Title: Metabolites in Duponchelia fovealis caterpillars surviving a two-strain Beauveria bassiana consortium versus mock-sprayed controls

Two strains of the insect-killing fungus Beauveria bassiana, Bov 2 and Bov 3, kill more Duponchelia fovealis caterpillars when applied together than either does alone. Third-instar larvae were sprayed with a spore suspension of the mixed consortium or with the saline and Tween 80 carrier. Larvae still alive after seven days were frozen whole and profiled by gas chromatography-mass spectrometry.

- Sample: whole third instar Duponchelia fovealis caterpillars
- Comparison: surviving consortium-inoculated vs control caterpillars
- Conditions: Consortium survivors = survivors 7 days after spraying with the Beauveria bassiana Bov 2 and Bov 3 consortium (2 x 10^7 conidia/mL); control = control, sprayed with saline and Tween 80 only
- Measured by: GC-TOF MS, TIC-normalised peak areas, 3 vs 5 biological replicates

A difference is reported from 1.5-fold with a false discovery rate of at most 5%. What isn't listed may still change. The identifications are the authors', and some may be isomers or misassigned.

Of 90 compounds compared, 7 were higher and 8 lower in “Consortium survivors” than in “control”.

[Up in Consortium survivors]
- Pipecolic acid	2300×
- Adenine	9.8×

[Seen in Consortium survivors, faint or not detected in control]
- Xylitol	3/3 replicates
- Fructose	3/3 replicates
- alpha-Linolenic acid	3/3 replicates
- Threonic acid	3/3 replicates
- Allonic acid 1,4-lactone	3/3 replicates

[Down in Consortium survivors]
- Asparagine	10×
- Aminomalonic acid	9.4×

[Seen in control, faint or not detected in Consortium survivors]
- GABA	4/5 replicates
- Palmitic acid	4/5 replicates
- Formamide	5/5 replicates
- Hexose phosphate	5/5 replicates
- 2-Oxoglutaric acid	5/5 replicates
- Malonic acid	5/5 replicates

Pipecolic acid, a product of lysine breakdown, was barely detected in controls, so its very large fold rise in survivors is real in direction but imprecise in size. Asparagine and aminomalonic acid fell about tenfold, and GABA and 2-oxoglutaric acid were detected only in controls. Because the consortium kills more larvae than either strain alone, the survivors, represented by only three replicates, are a strongly selected group.